## PE O-18:2_24:4

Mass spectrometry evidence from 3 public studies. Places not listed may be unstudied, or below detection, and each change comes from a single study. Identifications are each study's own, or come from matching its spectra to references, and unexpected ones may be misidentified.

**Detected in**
- tongue (Homo sapiens)  1 study
- testis (Mus musculus)  1 study
- hippocampus (Rattus norvegicus)  1 study

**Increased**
- testis of 8-10 week old male C57BL/6J mice | Fads2 knockout vs wild type | 2.3x (n=3)